msna (Moesin a) in Danio rerio [Q66I42]

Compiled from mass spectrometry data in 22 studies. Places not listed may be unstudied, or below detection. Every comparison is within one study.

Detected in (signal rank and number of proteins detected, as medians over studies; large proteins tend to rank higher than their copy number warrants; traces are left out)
  ventricle — rank 120 of 5000 (1 study)
  atrium — rank 120 of 5300 (1 study)
  retina — rank 98 of 1300 (1 study)
  PAC2 cells — rank 220 of 6400 (1 study)
  heart — rank 160 of 1200 (1 study)
  embryo — rank 260 of 2700 (4 studies, 66 to 520)
  eye — rank 260 of 1700 (2 studies, 190 to 320)
  endothelial cells — rank 300 of 2000 (1 study)
  larval trunk — rank 510 of 5700 (1 study)
  larva — rank 440 of 3700 (2 studies, 340 to 550)
  sperm — rank 570 of 4700 (1 study)
  testis — rank 400 of 1100 (1 study)
  heart ventricle — rank 260 of 440 (1 study)
  gut — rank 300 of 480 (1 study)
  liver — rank 1100 of 5200 (1 study)
  medulla oblongata — rank 390 of 580 (1 study)

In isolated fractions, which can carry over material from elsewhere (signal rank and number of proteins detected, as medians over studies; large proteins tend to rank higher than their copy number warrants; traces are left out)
  lens, nucleus — rank 68 of 1500 (1 study)
  lens, cortex — rank 90 of 1600 (1 study)
  skeletal muscle, mitochondria — rank 170 of 1100 (1 study)

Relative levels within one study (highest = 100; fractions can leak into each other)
  fractions of heart ventricle: decellularized extracellular matrix 100, half-decellularized extracellular matrix 80, whole 40

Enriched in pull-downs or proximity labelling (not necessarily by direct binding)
  ventricles of adult zebrafish hearts; fully decellularized vs native whole ventricles: 2.2-fold (n=3)
  ventricles of adult zebrafish hearts; half-decellularized vs native whole ventricles: 2.1-fold (n=3)